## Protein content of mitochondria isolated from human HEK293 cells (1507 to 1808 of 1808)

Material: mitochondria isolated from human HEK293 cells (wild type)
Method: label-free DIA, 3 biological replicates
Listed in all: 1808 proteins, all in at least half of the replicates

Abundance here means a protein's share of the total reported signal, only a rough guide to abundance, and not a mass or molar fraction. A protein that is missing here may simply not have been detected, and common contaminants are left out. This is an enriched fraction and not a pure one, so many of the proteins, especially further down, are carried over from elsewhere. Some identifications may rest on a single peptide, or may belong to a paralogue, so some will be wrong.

symbol,accession,protein name,abundance (ppm),seen in,usual location
ACOT7,O00154,Cytosolic acyl coenzyme A thioester hydrolase,38,3/3,cytoplasm and cytosol
DLG3,Q92796,Disks large homolog 3,38,3/3,
CTNND1,O60716,Catenin delta-1,38,3/3,cell junction and adherens junction
ILF3,Q12906,Interleukin enhancer-binding factor 3,38,3/3,nucleus and nucleolus
RDH14,Q9HBH5,Retinol dehydrogenase 14,38,3/3,
RRP12,Q5JTH9,RRP12-like protein,38,3/3,nucleus and nucleolus
MAIP1,Q8WWC4,"m-AAA protease-interacting protein 1, mitochondrial",37,3/3,mitochondrion
NDUFAF7,Q7L592,"Protein arginine methyltransferase NDUFAF7, mitochondrial",37,3/3,mitochondrion
GNAI3,P08754,Guanine nucleotide-binding protein G(i) subunit alpha-3,37,3/3,cytoplasm and cell membrane
SH3GLB2,Q9NR46,Endophilin-B2,37,3/3,cytoplasm
STARD7,Q9NQZ5,"StAR-related lipid transfer protein 7, mitochondrial",37,3/3,mitochondrion
SLC27A4,Q6P1M0,Long-chain fatty acid transport protein 4,37,3/3,endoplasmic reticulum
BASP1,P80723,Brain acid soluble protein 1,37,3/3,cell membrane and cell projection
TRA2B,P62995,Transformer-2 protein homolog beta,37,3/3,nucleus
LAMA3,Q16787,Laminin subunit alpha-3,37,3/3,secreted and extracellular space
ALKBH7,Q9BT30,"Alpha-ketoglutarate-dependent dioxygenase alkB homolog 7, mitochondrial",37,3/3,mitochondrion
DCTN1,Q14203,Dynactin subunit 1,37,3/3,cytoplasm and cytoskeleton
RAB12,Q6IQ22,Ras-related protein Rab-12,36,3/3,recycling endosome membrane and lysosome
NUCB2,P80303,Nucleobindin-2,36,3/3,Golgi and membrane
PAK4,O96013,Serine/threonine-protein kinase PAK 4,36,3/3,cytoplasm
PFN2,C9J0J7,Profilin,36,3/3,
WARS1,P23381,"Tryptophan--tRNA ligase, cytoplasmic",36,3/3,cytoplasm
RHOB,P62745,Rho-related GTP-binding protein RhoB,36,3/3,late endosome membrane and cell membrane
EMC10,Q5UCC4,ER membrane protein complex subunit 10,36,3/3,endoplasmic reticulum and secreted
HACL1,Q9UJ83,2-hydroxyacyl-CoA lyase 1,36,3/3,peroxisome
NPEPPSL1/NPEPPS,A6NEC2,Puromycin-sensitive aminopeptidase-like protein,36,3/3,
CPPED1,Q9BRF8,Serine/threonine-protein phosphatase CPPED1,36,3/3,cytoplasm
PKP4,Q99569,Plakophilin-4,36,3/3,cell junction and desmosome
UBE2V1,Q13404,Ubiquitin-conjugating enzyme E2 variant 1,36,3/3,nucleus
DDX5,P17844,Probable ATP-dependent RNA helicase DDX5,36,3/3,nucleus and nucleolus
ABHD10,Q9NUJ1,"Palmitoyl-protein thioesterase ABHD10, mitochondrial",35,3/3,mitochondrion
CLTA,P09496,Clathrin light chain A,35,3/3,cytoplasmic vesicle membrane and membrane
PSMD9,O00233,26S proteasome non-ATPase regulatory subunit 9,35,3/3,
S100A11,P31949,Protein S100-A11,35,3/3,cytoplasm and nucleus
RUVBL1,Q9Y265,RuvB-like 1,35,3/3,nucleus and nucleoplasm
GNG4,P50150,Guanine nucleotide-binding protein G(I)/G(S)/G(O) subunit gamma-4,35,3/3,cell membrane
DHX9,Q08211,ATP-dependent RNA helicase A,34,3/3,nucleus and nucleoplasm
PDLIM5,Q96HC4,PDZ and LIM domain protein 5,34,3/3,postsynaptic density and presynapse
MAP1B,P46821,Microtubule-associated protein 1B,34,3/3,cytoplasm and cytoskeleton
CHID1,Q9BWS9,Chitinase domain-containing protein 1,34,3/3,secreted and lysosome
UBA52,P62987,Ubiquitin-ribosomal protein eL40 fusion protein,34,3/3,cytoplasm and nucleus
ANXA6,P08133,Annexin A6,34,3/3,cytoplasm and melanosome
DYNC1LI2,O43237,Cytoplasmic dynein 1 light intermediate chain 2,34,3/3,cytoplasm and cytoskeleton
BCL2L11,O43521,Bcl-2-like protein 11,34,3/3,endomembrane system and mitochondrion
MTFR1,Q15390,Mitochondrial fission regulator 1,33,3/3,mitochondrion
MESD,Q14696,LRP chaperone MESD,33,3/3,endoplasmic reticulum
EIF5A/EIF5A2,P63241,Eukaryotic translation initiation factor 5A-1,33,3/3,cytoplasm and nucleus
KARS1,Q15046,Lysine--tRNA ligase,33,3/3,cytoplasm and cytosol
DDX46,Q7L014,Probable ATP-dependent RNA helicase DDX46,33,3/3,nucleus and cajal body
PPP1R18,Q6NYC8,Phostensin,33,3/3,cytoplasm and cytoskeleton
LAMA5,O15230,Laminin subunit alpha-5,33,3/3,secreted and extracellular space
CEP131,Q9UPN4,Centrosomal protein of 131 kDa,33,3/3,cytoplasm and cytoskeleton
TMX3,Q96JJ7,Protein disulfide-isomerase TMX3,33,3/3,endoplasmic reticulum
ACOX1,Q15067,Peroxisomal acyl-coenzyme A oxidase 1,33,2/3,peroxisome
CKAP5,Q14008,Cytoskeleton-associated protein 5,33,3/3,cytoplasm and cytoskeleton
CYB5R1,Q9UHQ9,NADH-cytochrome b5 reductase 1,32,3/3,membrane
DAP,P51397,Death-associated protein 1,32,3/3,
NUP54,Q7Z3B4,Nucleoporin p54,32,3/3,nucleus and nuclear pore complex
COMT,P21964,Catechol O-methyltransferase,32,3/3,cytoplasm and cell membrane
HMGB2,P26583,High mobility group protein B2,32,3/3,nucleus and chromosome
FBN2,P35556,Fibrillin-2,32,3/3,secreted and extracellular space
P4HA2,O15460,Prolyl 4-hydroxylase subunit alpha-2,32,3/3,endoplasmic reticulum
ACSF3,Q4G176,"Malonate--CoA ligase ACSF3, mitochondrial",32,3/3,mitochondrion
SCAP,Q12770,Sterol regulatory element-binding protein cleavage-activating protein,32,3/3,endoplasmic reticulum and Golgi
CEP170,Q5SW79,Centrosomal protein of 170 kDa,31,3/3,cytoplasm and cytoskeleton
OXNAD1,Q96HP4,Oxidoreductase NAD-binding domain-containing protein 1,31,3/3,
PRKDC,P78527,DNA-dependent protein kinase catalytic subunit,31,3/3,nucleus and nucleolus
SPINT2,O43291,Kunitz-type protease inhibitor 2,31,3/3,cell membrane and cytoplasm
AGAP3,Q96P47,"Arf-GAP with GTPase, ANK repeat and PH domain-containing protein 3",31,3/3,cytoplasm
CYBRD1,Q53TN4,Plasma membrane ascorbate-dependent reductase CYBRD1,31,3/3,cell membrane and apical cell membrane
EIF3K,Q9UBQ5,Eukaryotic translation initiation factor 3 subunit K,31,3/3,nucleus and cytoplasm
MOGS,Q13724,Mannosyl-oligosaccharide glucosidase,31,3/3,endoplasmic reticulum
MTCH1,Q9NZJ7,Mitochondrial carrier homolog 1,31,3/3,mitochondrion
SFXN3,Q9BWM7,Sideroflexin-3,31,3/3,mitochondrion
TAP1,Q03518,Antigen peptide transporter 1,31,3/3,endoplasmic reticulum
NAPG,Q99747,Gamma-soluble NSF attachment protein,31,3/3,membrane and Golgi
CAPZB,P47756,F-actin-capping protein subunit beta,30,3/3,cytoplasm and cytoskeleton
CPNE1,Q99829,Copine-1,30,3/3,nucleus and cytoplasm
HNRNPL,P14866,Heterogeneous nuclear ribonucleoprotein L,30,3/3,nucleus and nucleoplasm
JPH1,Q9HDC5,Junctophilin-1,30,3/3,cell membrane and endoplasmic reticulum
PPTC7,Q8NI37,Protein phosphatase PTC7 homolog,30,3/3,mitochondrion
STOM,P27105,Stomatin,30,3/3,cell membrane and cytoplasm
ASNS,P08243,Asparagine synthetase [glutamine-hydrolyzing],30,3/3,
CD2AP,Q9Y5K6,CD2-associated protein,30,3/3,cytoplasm and cytoskeleton
ABLIM1,O14639,Actin-binding LIM protein 1,30,3/3,cytoplasm and cytoskeleton
PET117,Q6UWS5,"Protein PET117 homolog, mitochondrial",30,3/3,mitochondrion
UBA1,P22314,Ubiquitin-like modifier-activating enzyme 1,29,3/3,cytoplasm and mitochondrion
PSMA5,P28066,Proteasome subunit alpha type-5,29,3/3,cytoplasm and nucleus
RAB5A,P20339,Ras-related protein Rab-5A,29,3/3,cell membrane and early endosome membrane
SNX6,Q9UNH7,Sorting nexin-6,29,3/3,early endosome and early endosome membrane
MCM6,Q14566,DNA replication licensing factor MCM6,29,3/3,nucleus and chromosome
ABAT,P80404,"4-aminobutyrate aminotransferase, mitochondrial",29,3/3,mitochondrion
RAB10,P61026,Ras-related protein Rab-10,29,3/3,cytoplasmic vesicle membrane and Golgi
COQ5,Q5HYK3,"2-methoxy-6-polyprenyl-1,4-benzoquinol methylase, mitochondrial",29,3/3,mitochondrion
GAN,Q9H2C0,Gigaxonin,29,3/3,cytoplasm and cytoskeleton
CAPRIN1,Q14444,Caprin-1,29,3/3,cytoplasm and cytoplasmic ribonucleoprotein granule
BCAM,P50895,Basal cell adhesion molecule,29,3/3,cell membrane
VCL,P18206,Vinculin,28,3/3,cell membrane and cell junction
XPNPEP3,Q9NQH7,Xaa-Pro aminopeptidase 3,28,2/3,mitochondrion and cytoplasm
PSMC2,P35998,26S proteasome regulatory subunit 7,28,3/3,cytoplasm
RAB23,Q9ULC3,Ras-related protein Rab-23,28,3/3,cell membrane and cytoplasm
ATP1B3,P54709,Sodium/potassium-transporting ATPase subunit beta-3,28,3/3,apical cell membrane and basolateral cell membrane
THNSL1,Q8IYQ7,Threonine synthase-like 1,28,3/3,
TM9SF3,Q9HD45,Transmembrane 9 superfamily member 3,28,3/3,membrane
SDF2,Q99470,Stromal cell-derived factor 2,28,3/3,secreted
LDHA,P00338,L-lactate dehydrogenase A chain,28,3/3,cytoplasm
TOMM34,Q15785,Mitochondrial import receptor subunit TOM34,28,3/3,cytoplasm and mitochondrion
PPP1CC/PPP1CA/PPP1CB,P36873,Serine/threonine-protein phosphatase PP1-gamma catalytic subunit,28,3/3,cytoplasm and nucleus
NOB1,Q9ULX3,RNA-binding protein NOB1,27,3/3,nucleus
NME6,O75414,Nucleoside diphosphate kinase 6,27,3/3,
CFAP65,Q6ZU64,Cilia- and flagella-associated protein 65,27,3/3,cell projection and cilium
GSK3A,P49840,Glycogen synthase kinase-3 alpha,27,3/3,
SRSF9,Q13242,Serine/arginine-rich splicing factor 9,27,3/3,nucleus
EHD4,Q9H223,EH domain-containing protein 4,27,3/3,early endosome membrane and recycling endosome membrane
LMAN2,Q12907,Vesicular integral-membrane protein VIP36,27,3/3,endoplasmic reticulum and Golgi
ENAH/EVL,Q8N8S7,Protein enabled homolog,27,3/3,cytoplasm and cytoskeleton
ABI2,Q9NYB9,Abl interactor 2,27,3/3,cytoplasm and nucleus
PAWR,Q96IZ0,PRKC apoptosis WT1 regulator protein,26,3/3,cytoplasm and nucleus
SEC16A,O15027,Protein transport protein Sec16A,26,3/3,endoplasmic reticulum and Golgi
ANXA11,P50995,Annexin A11,26,3/3,cytoplasm and melanosome
TMEM65,Q6PI78,Transmembrane protein 65,26,3/3,cell membrane and mitochondrion
LGALS3BP,Q08380,Galectin-3-binding protein,26,3/3,secreted and extracellular space
KIF2A,D6R9M0,Kinesin-like protein KIF2A,26,3/3,
SVIL,O95425,Supervillin,26,3/3,cell membrane and cytoplasm
ADRM1,Q16186,Proteasomal ubiquitin receptor ADRM1,26,3/3,cytoplasm and nucleus
DDX20,Q9UHI6,Probable ATP-dependent RNA helicase DDX20,26,3/3,cytoplasm and nucleus
KPNA6,O60684,Importin subunit alpha-7,26,3/3,
DAG1,Q14118,Dystroglycan 1,25,3/3,secreted and extracellular space
TOP3A,Q13472,DNA topoisomerase 3-alpha,25,3/3,mitochondrion
SLMAP,Q14BN4,Sarcolemmal membrane-associated protein,25,3/3,cell membrane and sarcolemma
CBX3,Q13185,Chromobox protein homolog 3,25,3/3,nucleus
SRRT,Q9BXP5,Serrate RNA effector molecule homolog,25,3/3,nucleus and nucleoplasm
ACSL3,O95573,Fatty acid CoA ligase Acsl3,25,3/3,mitochondrion and peroxisome
AP2B1,P63010,AP-2 complex subunit beta,24,3/3,cell membrane and membrane
LSM14A,Q8ND56,Protein LSM14 homolog A,24,3/3,cytoplasm and p-body
PRKAR1A,P10644,cAMP-dependent protein kinase type I-alpha regulatory subunit,24,3/3,cell membrane
MTRF1L,Q9UGC7,"Peptide chain release factor 1-like, mitochondrial",24,3/3,mitochondrion
SH3GLB1,Q9Y371,Endophilin-B1,24,3/3,cytoplasm and Golgi
SCRN1,Q12765,Secernin-1,24,3/3,cytoplasm
TMEM245,Q9H330,Transmembrane protein 245,24,3/3,membrane
PARD3,Q8TEW0,Partitioning defective 3 homolog,24,3/3,cytoplasm and endomembrane system
COQ8B,Q96D53,"Atypical kinase COQ8B, mitochondrial",24,3/3,mitochondrion and cytoplasm
PCYOX1,Q9UHG3,Prenylcysteine oxidase 1,24,3/3,lysosome
NDC1,Q9BTX1,Nucleoporin NDC1,24,3/3,nucleus and nuclear pore complex
SDR39U1,Q9NRG7,Epimerase family protein SDR39U1,24,3/3,
CAST,E9PSG1,Calpastatin,24,3/3,
APRT,P07741,Adenine phosphoribosyltransferase,24,3/3,cytoplasm
VBP1,P61758,Prefoldin subunit 3,24,3/3,cytoplasm and nucleus
STK24,Q9Y6E0,Serine/threonine-protein kinase 24,24,3/3,cytoplasm and nucleus
NSDHL,Q15738,"Sterol-4-alpha-carboxylate 3-dehydrogenase, decarboxylating",23,3/3,endoplasmic reticulum and lipid droplet
GNG2,P59768,Guanine nucleotide-binding protein G(I)/G(S)/G(O) subunit gamma-2,23,3/3,cell membrane
PIGBOS1,A0A0B4J2F0,Protein PIGBOS1,23,3/3,mitochondrion
MTERF3,Q96E29,"Transcription termination factor 3, mitochondrial",23,3/3,mitochondrion
NT5C3A,X6RM59,5'-nucleotidase,23,3/3,
EIF3B,P55884,Eukaryotic translation initiation factor 3 subunit B,23,3/3,cytoplasm and stress granule
SCUBE1,Q8IWY4,"Signal peptide, CUB and EGF-like domain-containing protein 1",23,3/3,secreted and cell membrane
RECQL,P46063,ATP-dependent DNA helicase Q1,23,3/3,nucleus
FARSA,Q9Y285,Phenylalanine--tRNA ligase alpha subunit,22,3/3,cytoplasm
BAIAP2L1,Q9UHR4,BAR/IMD domain-containing adapter protein 2-like 1,22,3/3,cytoplasm and cytoskeleton
EIF3D,O15371,Eukaryotic translation initiation factor 3 subunit D,22,3/3,cytoplasm
SNRPA1,P09661,U2 small nuclear ribonucleoprotein A',22,3/3,nucleus
MPP7,Q5T2T1,MAGUK p55 subfamily member 7,22,3/3,membrane and lateral cell membrane
SUSD5,O60279,Sushi domain-containing protein 5,22,3/3,membrane
TBCB,Q99426,Tubulin-folding cofactor B,22,3/3,cytoplasm and cytoskeleton
ARHGDIA,P52565,Rho GDP-dissociation inhibitor 1,22,2/3,cytoplasm
HK2,P52789,Hexokinase-2,22,3/3,mitochondrion and cytoplasm
PIN4,Q9Y237,Peptidyl-prolyl cis-trans isomerase NIMA-interacting 4,22,3/3,nucleus and nucleolus
MACF1,H3BPE1,"Microtubule-actin cross-linking factor 1, isoforms 1/2/3/5",21,3/3,
SRPK1,Q96SB4,SRSF protein kinase 1,21,3/3,cytoplasm and nucleus
LUZP1,Q86V48,Leucine zipper protein 1,21,3/3,cytoplasm and cytoskeleton
MTFP1,Q9UDX5,Mitochondrial fission process protein 1,21,3/3,mitochondrion
GLRX2,Q9NS18,"Glutaredoxin-2, mitochondrial",21,3/3,mitochondrion and nucleus
PGM3,O95394,Phosphoacetylglucosamine mutase,21,3/3,
WDR5,P61964,WD repeat-containing protein 5,21,3/3,nucleus
TSTD1,Q8NFU3,Thiosulfate:glutathione sulfurtransferase,21,3/3,cytoplasm and perinuclear region
FMR1,Q06787,Fragile X messenger ribonucleoprotein 1,21,3/3,cytoplasm and cytoplasmic ribonucleoprotein granule
BMP2K,Q9NSY1,BMP-2-inducible protein kinase,21,3/3,nucleus
LMO7,Q8WWI1,LIM domain only protein 7,20,3/3,
HIP1R,O75146,Huntingtin-interacting protein 1-related protein,20,3/3,cytoplasm and perinuclear region
LBR,Q14739,Delta(14)-sterol reductase LBR,20,3/3,nucleus and endoplasmic reticulum
LAMB1,P07942,Laminin subunit beta-1,20,3/3,secreted and extracellular space
OCIAD2,Q56VL3,OCIA domain-containing protein 2,20,3/3,endosome and mitochondrion
APOL2,Q9BQE5,Apolipoprotein L2,20,3/3,cytoplasm
RAI14,Q9P0K7,Ankycorbin,19,3/3,cytoplasm and cytoskeleton
EGFR,P00533,Epidermal growth factor receptor,19,3/3,cell membrane and endoplasmic reticulum
PPP5C,P53041,Serine/threonine-protein phosphatase 5,19,3/3,nucleus and cytoplasm
DBNL,B4DDD6,"cDNA FLJ59450, highly similar to Drebrin-like protein",19,3/3,
TAP2,X5CMH5,Antigen peptide transporter 2,19,3/3,
PALM2-AKAP2,B1ALY0,PALM2-AKAP2 readthrough,19,3/3,
CLIC4,Q9Y696,Chloride intracellular channel protein 4,19,3/3,cytoplasm and cytoskeleton
EFHD2,Q96C19,EF-hand domain-containing protein D2,19,3/3,membrane raft
CHMP2B,Q9UQN3,Charged multivesicular body protein 2b,19,3/3,cytoplasm and cytosol
BCL2L2,Q92843,Bcl-2-like protein 2,18,3/3,mitochondrion
WDR1,O75083,WD repeat-containing protein 1,18,3/3,cytoplasm and cytoskeleton
MRPL49,Q13405,Large ribosomal subunit protein mL49,18,3/3,mitochondrion
SPART,Q8N0X7,Spartin,18,3/3,cytoplasm and midbody
PBK,Q96KB5,Lymphokine-activated killer T-cell-originated protein kinase,18,3/3,
CPSF6,Q16630,Cleavage and polyadenylation specificity factor subunit 6,18,3/3,nucleus and nucleoplasm
CYFIP1/CYFIP2,Q7L576,Cytoplasmic FMR1-interacting protein 1,18,3/3,cytoplasm and perinuclear region
EPS15L1,Q9UBC2,Epidermal growth factor receptor substrate 15-like 1,18,3/3,cell membrane and nucleus
MTFR2,Q6P444,Mitochondrial fission regulator 2,18,3/3,mitochondrion
UBA2,Q9UBT2,SUMO-activating enzyme subunit 2,18,3/3,cytoplasm and nucleus
YIPF5,Q969M3,Protein YIPF5,18,3/3,endoplasmic reticulum and Golgi
GOLIM4,O00461,Golgi integral membrane protein 4,17,3/3,Golgi and endosome membrane
CYP51A1,Q16850,Lanosterol 14-alpha demethylase,17,3/3,endoplasmic reticulum and microsome membrane
KIF4A/KIF4B,O95239,Chromosome-associated kinesin KIF4A,17,3/3,nucleus and cytoplasm
SEC62,Q99442,Translocation protein SEC62,17,3/3,endoplasmic reticulum
BAIAP2,Q9UQB8,BAR/IMD domain-containing adapter protein 2,17,3/3,cytoplasm and membrane
LAMTOR1,Q6IAA8,Ragulator complex protein LAMTOR1,17,3/3,lysosome and late endosome membrane
MYO1B,O43795,Unconventional myosin-Ib,17,3/3,
SRP54,P61011,Signal recognition particle subunit SRP54,17,3/3,nucleus and cytoplasm
FXN,Q16595,"Frataxin, mitochondrial",17,3/3,mitochondrion and cytoplasm
TRIP6,Q15654,Thyroid receptor-interacting protein 6,17,3/3,cytoplasm and cytoskeleton
UBAP2L,Q14157,Ubiquitin-associated protein 2-like,17,3/3,nucleus and chromosome
PPID,Q08752,Peptidyl-prolyl cis-trans isomerase D,16,3/3,cytoplasm and nucleus
FMN2,Q9NZ56,Formin-2,16,3/3,cytoplasm and cytoskeleton
MTX3,Q5HYI7,Metaxin-3,16,3/3,mitochondrion
XRN2,Q9H0D6,5'-3' exoribonuclease 2,16,3/3,nucleus and nucleolus
C15orf61,A6NNL5,Uncharacterized protein C15orf61,16,3/3,secreted
MCAM,P43121,Cell surface glycoprotein MUC18,16,3/3,membrane
HERC2,O95714,E3 ubiquitin-protein ligase HERC2,16,3/3,cytoplasm and cytoskeleton
PSMD12,O00232,26S proteasome non-ATPase regulatory subunit 12,16,3/3,
H2BC5,P58876,Histone H2B type 1-D,16,3/3,nucleus and chromosome
SCAMP1,O15126,Secretory carrier-associated membrane protein 1,15,3/3,Golgi and recycling endosome membrane
MPRIP,Q6WCQ1,Myosin phosphatase Rho-interacting protein,15,3/3,cytoplasm and cytoskeleton
TMLHE,Q9NVH6,"Trimethyllysine dioxygenase, mitochondrial",15,3/3,mitochondrion
DLG1,Q12959,Disks large homolog 1,15,3/3,cell membrane and basolateral cell membrane
GPRIN1,Q7Z2K8,G protein-regulated inducer of neurite outgrowth 1,15,3/3,cell membrane and cell projection
UXS1,Q8NBZ7,UDP-glucuronic acid decarboxylase 1,15,3/3,Golgi
KDM3B,Q7LBC6,Lysine-specific demethylase 3B,15,3/3,nucleus
TUBB6,Q9BUF5,Tubulin beta-6 chain,15,3/3,cytoplasm and cytoskeleton
TWF1,Q12792,Twinfilin-1,14,3/3,cytoplasm and cytoskeleton
COA1,Q9GZY4,Cytochrome c oxidase assembly factor 1 homolog,14,3/3,mitochondrion
CHMP2A,O43633,Charged multivesicular body protein 2a,14,3/3,late endosome membrane and nucleus
CHMP1B,Q7LBR1,Charged multivesicular body protein 1b,14,3/3,cytoplasm and cytosol
CTSC,P53634,Dipeptidyl peptidase 1,13,3/3,lysosome
HPRT1,P00492,Hypoxanthine-guanine phosphoribosyltransferase,13,3/3,cytoplasm
MARK3,P27448,MAP/microtubule affinity-regulating kinase 3,13,3/3,cell membrane and cell projection
LRFN1,Q9P244,Leucine-rich repeat and fibronectin type III domain-containing protein 1,13,3/3,membrane and synapse
IRAK1,P51617,Interleukin-1 receptor-associated kinase 1,13,3/3,cytoplasm and nucleus
CDC42BPB,Q9Y5S2,Serine/threonine-protein kinase MRCK beta,13,3/3,cytoplasm and cell membrane
YIF1A,O95070,Protein YIF1A,13,3/3,endoplasmic reticulum and Golgi
ADH5,P11766,Alcohol dehydrogenase class-3,13,2/3,cytoplasm
RBM4B/RBM4,Q9BQ04,RNA-binding protein 4B,13,3/3,nucleus and nucleolus
DPY30,Q9C005,Protein dpy-30 homolog,13,3/3,nucleus and Golgi
PPDPF,Q9H3Y8,Pancreatic progenitor cell differentiation and proliferation factor,13,3/3,
CNN2,Q99439,Calponin-2,13,3/3,
PEX11B,O96011,Peroxisomal membrane protein 11B,13,3/3,peroxisome
KIF1C/KIF1B/KIF1A,O43896,Kinesin-like protein KIF1C,12,3/3,cytoplasm and cytoskeleton
HNRNPD,Q14103,Heterogeneous nuclear ribonucleoprotein D0,12,3/3,nucleus and cytoplasm
KIRREL1,Q96J84,Kin of IRRE-like protein 1,12,3/3,cell membrane
EXOC6B,Q9Y2D4,Exocyst complex component 6B,12,3/3,
RRAS,P10301,Ras-related protein R-Ras,12,3/3,cell membrane
RDH11,Q8TC12,Retinol dehydrogenase 11,11,3/3,endoplasmic reticulum
HNRNPA0,Q13151,Heterogeneous nuclear ribonucleoprotein A0,11,3/3,nucleus
EPCAM,P16422,Epithelial cell adhesion molecule,11,2/3,lateral cell membrane and cell junction
CEP128,Q6ZU80,Centrosomal protein of 128 kDa,11,3/3,cytoplasm and cytoskeleton
LPCAT1,Q8NF37,Lysophosphatidylcholine acyltransferase 1,10,3/3,endoplasmic reticulum and Golgi
OXSR1,O95747,Serine/threonine-protein kinase OSR1,10,3/3,cytoplasm
KPNA4,O00629,Importin subunit alpha-3,10,3/3,cytoplasm and nucleus
NDRG3,Q9UGV2,Protein NDRG3,10,3/3,
ITSN1,Q15811,Intersectin-1,10,3/3,endomembrane system and synapse
MCRIP2,Q9BUT9,MAPK regulated corepressor interacting protein 2,9.8,3/3,cytoplasm and stress granule
FAM210B,Q96KR6,"Protein FAM210B, mitochondrial",9.7,3/3,mitochondrion
SGTA,O43765,Small glutamine-rich tetratricopeptide repeat-containing protein alpha,9.4,3/3,cytoplasm and nucleus
TARS1,P26639,"Threonine--tRNA ligase 1, cytoplasmic",9.3,3/3,cytoplasm
RABEP2,Q9H5N1,Rab GTPase-binding effector protein 2,9.1,2/3,cytoplasm and early endosome
PSMC5,P62195,26S proteasome regulatory subunit 8,9.1,2/3,cytoplasm and nucleus
DNAJA1,P31689,DnaJ homolog subfamily A member 1,8.9,3/3,membrane and cytoplasm
CHST11,Q9NPF2,Carbohydrate sulfotransferase 11,8.8,3/3,Golgi
HP1BP3,Q5SSJ5,Heterochromatin protein 1-binding protein 3,8.6,3/3,nucleus and chromosome
MCM2,P49736,DNA replication licensing factor MCM2,8.5,3/3,nucleus and chromosome
TIMMDC1,Q9NPL8,"Complex I assembly factor TIMMDC1, mitochondrial",8.4,3/3,mitochondrion
ARMC10,Q8N2F6,Armadillo repeat-containing protein 10,7.6,3/3,endoplasmic reticulum and mitochondrion
EIF2AK2,P19525,"Interferon-induced, double-stranded RNA-activated protein kinase",7.6,3/3,cytoplasm and nucleus
TMED7,Q9Y3B3,Transmembrane emp24 domain-containing protein 7,7.5,2/3,endoplasmic reticulum and Golgi
PRRC2C,Q9Y520,Protein PRRC2C,7.4,3/3,cytoplasm and stress granule
H1-0,P07305,Histone H1.0,7.1,3/3,nucleus and chromosome
AP1M1,Q9BXS5,AP-1 complex subunit mu-1,6.6,2/3,Golgi and cytoplasmic vesicle
ABHD12,Q8N2K0,Lysophosphatidylserine lipase ABHD12,6.5,2/3,endoplasmic reticulum
SLC26A2,P50443,Sulfate transporter,6.1,3/3,cell membrane and apical cell membrane
LARP6,Q9BRS8,La-related protein 6,6.1,3/3,cytoplasm and nucleus
SLC16A1,P53985,Monocarboxylate transporter 1,5.5,3/3,cell membrane and basolateral cell membrane
SPRYD4,Q8WW59,SPRY domain-containing protein 4,5.4,3/3,
NUP205,Q92621,Nuclear pore complex protein Nup205,4.9,3/3,nucleus and nuclear pore complex
POC5,Q8NA72,Centrosomal protein POC5,4.7,2/3,cytoplasm and cytoskeleton
C22orf39,Q6P5X5,Synaptic plasticity regulator PANTS,4.3,3/3,synapse and synaptic cleft
ANXA4,P09525,Annexin A4,4.2,2/3,zymogen granule membrane
SEPTIN6,Q14141,Septin-6,4.2,3/3,cytoplasm and cytoskeleton
ALAS1,P13196,"5-aminolevulinate synthase, non-specific, mitochondrial",3.8,3/3,mitochondrion
EIF5B,O60841,Eukaryotic translation initiation factor 5B,3.7,3/3,cytoplasm
PCDH7,O60245,Protocadherin-7,3.2,2/3,cell membrane
GLE1,Q53GS7,mRNA export factor GLE1,3.2,3/3,nucleus and cytoplasm
SRM,P19623,Spermidine synthase,3.2,2/3,
NUDCD2,Q8WVJ2,NudC domain-containing protein 2,2.9,2/3,chromosome and centromere
ILF2,Q12905,Interleukin enhancer-binding factor 2,2.6,3/3,nucleus and nucleolus
SGTB,Q96EQ0,Small glutamine-rich tetratricopeptide repeat-containing protein beta,2.5,2/3,
MYH14,Q7Z406,Myosin-14,2.4,3/3,
STT3A,P46977,Dolichyl-diphosphooligosaccharide--protein glycosyltransferase subunit STT3A,2.3,2/3,endoplasmic reticulum
FKBP15,Q5T1M5,FK506-binding protein 15,2.1,3/3,cytoplasm and cell projection
ARPC1B,O15143,Actin-related protein 2/3 complex subunit 1B,1,2/3,cytoplasm and cytoskeleton
EXOC1,Q9NV70,Exocyst complex component 1,0.13,2/3,midbody and midbody ring